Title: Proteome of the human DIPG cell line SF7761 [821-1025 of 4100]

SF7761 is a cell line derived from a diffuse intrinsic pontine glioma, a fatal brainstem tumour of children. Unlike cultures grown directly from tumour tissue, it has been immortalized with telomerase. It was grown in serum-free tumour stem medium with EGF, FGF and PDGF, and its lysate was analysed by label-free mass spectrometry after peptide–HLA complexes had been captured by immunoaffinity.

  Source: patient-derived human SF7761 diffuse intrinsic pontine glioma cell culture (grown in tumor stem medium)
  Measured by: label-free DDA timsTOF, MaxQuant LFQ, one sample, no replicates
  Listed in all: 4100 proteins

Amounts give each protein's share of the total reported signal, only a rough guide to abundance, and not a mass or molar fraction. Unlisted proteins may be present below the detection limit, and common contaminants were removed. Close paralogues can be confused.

Rank	Gene name	Protein id	Amount (%)
821	C1QBP	Q07021	0.026
822	ANP32A	P39687	0.026
823	SYPL1	Q16563	0.026
824	RPS5	P46782	0.026
825	PGM1	P36871	0.026
826	API5	Q9BZZ5	0.026
827	NDUFV1	P49821	0.025
828	YWHAH	Q04917	0.025
829	DPM1	O60762	0.025
830	ATP1B3	P54709	0.025
831	HAT1	O14929	0.025
832	YKT6	O15498	0.025
833	SRRM2	Q9UQ35	0.025
834	PRPS1	P60891	0.025
835	PDP1	Q9P0J1	0.025
836	LMNB2	Q03252	0.025
837	NASP	P49321	0.025
838	PSMD11	O00231	0.025
839	EIF3G	O75821	0.025
840	SUB1	P53999	0.025
841	SAE1	Q9UBE0	0.025
842	ARHGEF2	Q92974	0.025
843	SERPINE2	P07093	0.025
844	IGF2R	P11717	0.025
845	RBM3	P98179	0.025
846	SF3A1	Q15459	0.025
847	PFKM	P08237	0.025
848	ATP2B4	P23634	0.025
849	LONP1	P36776	0.025
850	DYNLT1	P63172	0.025
851	S100A4	P26447	0.025
852	IDH3B	O43837	0.024
853	AP2A1	O95782	0.024
854	POFUT1	Q9H488	0.024
855	HMGB3	O15347	0.024
856	RPS3A	P61247	0.024
857	AASS	Q9UDR5	0.024
858	CAPRIN1	Q14444	0.024
859	TM9SF4	Q92544	0.024
860	GSTM1	P09488	0.024
861	HSPA4L	O95757	0.024
862	TNPO3	Q9Y5L0	0.024
863	CISD1	Q9NZ45	0.024
864	TOR1AIP1	Q5JTV8	0.024
865	EIF3I	Q13347	0.024
866	USP5	P45974	0.024
867	SARS1	P49591	0.024
868	PSMA4	P25789	0.024
869	RALB	P11234	0.024
870	EIF3D	O15371	0.024
871	LRRC47	Q8N1G4	0.024
872	NUP210	Q8TEM1	0.024
873	LETM1	O95202	0.024
874	RTN1	Q16799	0.024
875	CAP2	P40123	0.024
876	B3GAT3	O94766	0.024
877	CSTB	P04080	0.024
878	ARPC1A	Q92747	0.024
879	TOMM22	Q9NS69	0.024
880	PLS3	P13797	0.024
881	GAMT	Q14353	0.024
882	TRMT112	Q9UI30	0.024
883	SDHB	P21912	0.024
884	PSMC4	P43686	0.024
885	DPYSL5	Q9BPU6	0.024
886	CAPZA2	P47755	0.024
887	HSD17B11	Q8NBQ5	0.024
888	PSMD8	P48556	0.024
889	PDHA1	P08559	0.023
890	MCM3	P25205	0.023
891	DNAJB1	P25685	0.023
892	MAOB	P27338	0.023
893	HNRNPA0	Q13151	0.023
894	HNRNPF	P52597	0.023
895	NDUFA12	Q9UI09	0.023
896	ST13/ST13P4/ST13P5	P50502	0.023
897	PTPA	Q15257	0.023
898	DHX15	O43143	0.023
899	ABAT	P80404	0.023
900	SARNP	P82979	0.023
901	LDHA	P00338	0.023
902	SRRT	Q9BXP5	0.023
903	DDAH1	O94760	0.023
904	FKBP1A	P62942	0.023
905	RPS2	P15880	0.023
906	FAHD2A	Q96GK7	0.023
907	ALDH18A1	P54886	0.023
908	SF3A3	Q12874	0.023
909	H1-5	P16401	0.023
910	MCM2	P49736	0.023
911	ERP44	Q9BS26	0.023
912	TPM4	P67936	0.023
913	ADK	P55263	0.023
914	NCKAP1	Q9Y2A7	0.023
915	SEC24C	P53992	0.023
916	SUPT16H	Q9Y5B9	0.023
917	UFD1	Q92890	0.023
918	GART	P22102	0.023
919	ETFB	P38117	0.023
920	ERAP1	Q9NZ08	0.023
921	CDC42BPA	Q5VT25	0.023
922	DAZAP1	Q96EP5	0.023
923	SMCHD1	A6NHR9	0.023
924	YBX1	P67809	0.023
925	H6PD	O95479	0.023
926	DBI	P07108	0.023
927	DNM2	P50570	0.023
928	SNRNP70	P08621	0.023
929	WDR82	Q6UXN9	0.023
930	NOVA2	Q9UNW9	0.022
931	RNH1	P13489	0.022
932	S100A11	P31949	0.022
933	GLRX3	O76003	0.022
934	RPS15	P62841	0.022
935	ACAD9	Q9H845	0.022
936	CSNK2B	P67870	0.022
937	SH3BGRL	O75368	0.022
938	USP9X	Q93008	0.022
939	FKBP2	P26885	0.022
940	ASNS	P08243	0.022
941	NCAM1	P13591	0.022
942	TSFM	P43897	0.022
943	MMGT1	Q8N4V1	0.022
944	CELF1	Q92879	0.022
945	NUDT5	Q9UKK9	0.022
946	PRPSAP2	O60256	0.022
947	GPS1	Q13098	0.022
948	CPT1A	P50416	0.022
949	CDK6	Q00534	0.022
950	GFM1	Q96RP9	0.022
951	RRM1	P23921	0.022
952	ECI2	O75521	0.022
953	INPPL1	O15357	0.022
954	VPS29	Q9UBQ0	0.022
955	MCTS1	Q9ULC4	0.022
956	RBM39	Q14498	0.022
957	STT3B	Q8TCJ2	0.022
958	CLPTM1L	Q96KA5	0.022
959	GYG1	P46976	0.022
960	BCHE	P06276	0.022
961	SUN2	Q9UH99	0.022
962	PSMD13	Q9UNM6	0.022
963	NHLRC2	Q8NBF2	0.022
964	GNA11	P29992	0.022
965	PRKRA	O75569	0.022
966	SMARCA4	P51532	0.022
967	NOMO1	Q15155	0.022
968	AK1	P00568	0.022
969	SLC1A4	P43007	0.022
970	BCL2L13	Q9BXK5	0.021
971	CYB5B	O43169	0.021
972	CTNNB1	P35222	0.021
973	PTK2B	Q14289	0.021
974	FIS1	Q9Y3D6	0.021
975	NDUFB4	O95168	0.021
976	DNPEP	Q9ULA0	0.021
977	PPIF	P30405	0.021
978	BTF3	P20290	0.021
979	HNRNPH3	P31942	0.021
980	PPP2R2A	P63151	0.021
981	DNM3	Q9UQ16	0.021
982	DCXR	Q7Z4W1	0.021
983	RPL24	P83731	0.021
984	THYN1	Q9P016	0.021
985	MYL12A/MYL12B/MYL9	P19105	0.021
986	COL9A3	Q14050	0.021
987	SPNS1	Q9H2V7	0.021
988	MTCH1	Q9NZJ7	0.021
989	PSMA5	P28066	0.021
990	SRM	P19623	0.021
991	PLOD2	O00469	0.021
992	BLVRB	P30043	0.021
993	NUP133	Q8WUM0	0.021
994	CLPTM1	O96005	0.021
995	MTA1	Q13330	0.021
996	GNAI3	P08754	0.021
997	HCFC1	P51610	0.021
998	RRBP1	Q9P2E9	0.021
999	SAR1A	Q9NR31	0.021
1000	PTGES3	Q15185	0.021
1001	FUBP3	Q96I24	0.021
1002	CMPK1	P30085	0.021
1003	MSMO1	Q15800	0.021
1004	NDUFS5	O43920	0.021
1005	NDUFA1	O15239	0.021
1006	MGST1	P10620	0.021
1007	RPL14	P50914	0.021
1008	TNPO1	Q92973	0.021
1009	EIF3E	P60228	0.021
1010	ADRM1	Q16186	0.021
1011	EFTUD2	Q15029	0.021
1012	TMX3	Q96JJ7	0.021
1013	CTPS1	P17812	0.021
1014	ACOT13	Q9NPJ3	0.021
1015	NCSTN	Q92542	0.021
1016	GUK1	Q16774	0.021
1017	BZW1	Q7L1Q6	0.021
1018	RPS4X	P62701	0.021
1019	PSMC5	P62195	0.021
1020	SEC63	Q9UGP8	0.021
1021	STAT3	P40763	0.021
1022	RPA1	P27694	0.021
1023	NDUFA11	Q86Y39	0.02
1024	CDK1	P06493	0.02
1025	RPS14	P62263	0.02